== Small molecules identified in human fecal swab extracts by LC-MS/MS ==

Volunteers in a citizen-science gut microbiome project collected stool on swabs and mailed them in at room temperature. The swabs came from cohorts chosen for differing plant intake and antibiotic use. They were extracted in 90% ethanol and analysed by reverse-phase liquid chromatography with tandem mass spectrometry. Compounds were named by matching their fragmentation spectra to public reference libraries.

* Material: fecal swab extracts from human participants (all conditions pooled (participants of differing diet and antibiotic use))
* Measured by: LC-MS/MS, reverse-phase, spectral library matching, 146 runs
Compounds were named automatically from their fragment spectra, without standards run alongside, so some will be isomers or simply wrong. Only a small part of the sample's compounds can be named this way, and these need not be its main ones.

compound	runs_identified_in
12-Ketolithocholic acid	32/146
Tryptophan	29/146
Piperine	22/146
Tetrahydroharman-3-carboxylic acid	8/146

12-Ketolithocholic acid is a secondary bile acid made when gut bacteria modify host bile acids, which fits a stool sample. Piperine comes from black pepper, and tetrahydroharman-3-carboxylic acid is a tryptophan-derived compound found in many processed and fermented foods, so both probably reflect diet. All names are spectral library matches and were not confirmed with authentic standards.